Title: Mus musculus Cdkn2b (Cyclin-dependent kinase 4 inhibitor B)

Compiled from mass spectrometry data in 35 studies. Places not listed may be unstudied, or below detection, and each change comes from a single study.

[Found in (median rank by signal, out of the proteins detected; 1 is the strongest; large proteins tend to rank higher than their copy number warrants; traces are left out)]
pancreatic cancer cells	no. 1700 of 7100 (1 study)
iKras PDAC cells	no. 1500 of 5100 (1 study)
Hepa 1-6 cells	no. 1900 of 6100 (2 studies, 980 to 2800)
mammary tumor cells	no. 1300 of 2700 (1 study)
small cell lung cancer cells	no. 2100 of 5700 (1 study)
lung adenocarcinoma cells	no. 2200 of 5500 (1 study)
primary myoblasts	no. 2300 of 6000 (1 study)
embryonic fibroblasts	no. 2600 of 6900 (7 studies, 1800 to 5300)
renal proximal tubule cells	no. 1400 of 2000 (1 study)
calvarial osteoblasts	no. 2700 of 4800 (1 study)
KPK cells	no. 2300 of 3700 (1 study)
NCU10K cells	no. 2500 of 3600 (1 study)
cytotoxic T cells	no. 3600 of 6600 (1 study)
cortical astrocytes	no. 4000 of 6500 (1 study)
CD8+ T cells	no. 4600 of 6700 (1 study)
hepatoma cells	no. 5500 of 8600 (1 study)

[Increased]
smooth muscle Srf knockout vs Cre-negative control [whole aorta of Srf-floxed mice treated with tamoxifen]: 2-fold (n=6)
Compound 27 Elovl1 inhibitor (5 days) vs vehicle [cytoplasmic fraction of bone marrow cells from INR leukemic mice co-cultured with bone marrow endothelial cells]: 1.7-fold (n=3)
Tmed10 knockout vs non-targeting control sgRNA [anti-CD3-activated CD8 T cells from spleens of OT-I/Cas9 mice, expanded in culture]: 1.8-fold (n=6)
Lrrc58 siRNA B vs scramble siRNA [primary hepatocytes isolated from mouse liver, cultured]: 1.3-fold (n=5)
IgE and IL-4 vs untreated [cultured primary mouse mast cells]: 3.8-fold (n=4)
IgE and IL-33 vs untreated [cultured primary mouse mast cells]: 2.8-fold (n=4)
IL-4 and IL-33 vs untreated [cultured primary mouse mast cells]: 3-fold (n=4)
IgE, IL-4 and IL-33 vs untreated [cultured primary mouse mast cells]: 2.5-fold (n=4)
IL-1β and IL-23 (psoriatic) vs IL-7 alone (homeostatic) [in vitro-expanded IL-17-producing γδ T cells from mouse lymph nodes]: 1.5-fold (n=12)

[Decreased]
late G1 (high phospho-Rb) vs G0/early G1 (low phospho-Rb) [activated OT-1 CD8 T cells expanded in culture from mouse lymph nodes, fixed and sorted by cell cycle phase]: 2.3-fold (n=3)
wild-type C. rodentium-attached cells (6 dpi) vs uninfected [EpCAM+ colonic epithelial cells sorted from distal colon of C57BL/6 mice]: 9.6-fold (n=3)
CRM12 C. rodentium-attached cells (6 dpi) vs uninfected [EpCAM+ colonic epithelial cells sorted from distal colon of C57BL/6 mice]: 8-fold (n=3)
Lonp1 siRNA knockdown (48 h) vs non-targeting siRNA [immortalized mouse embryonic fibroblasts]: quantified only in control (n=3)
Clpp knockout plus Lonp1 knockdown vs control [immortalized mouse embryonic fibroblasts]: quantified only in control (n=3)
Lonp1 siRNA knockdown vs non-targeting siRNA, both in Clpp knockout cells [immortalized mouse embryonic fibroblasts]: quantified only in CLPP KO (n=3)
1.5 mM IMT (48 h) vs untreated control [mouse embryonic fibroblasts]: 1.5-fold (n=4)
ERK inhibitor (24 h) vs DMSO [primary myoblasts isolated from mouse gastrocnemius muscle and expanded in culture]: quantified only in DMSO control (n=3)
hypoxia vs normoxia, wild type [murine T cells]: 2.5-fold (n=4)

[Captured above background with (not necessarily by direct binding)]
C15-TurboID proximity labeling vs 802-TurboID control [streptavidin pull-downs from mouse cells expressing ectromelia virus C15 protein constructs]: 2.9-fold (n=5)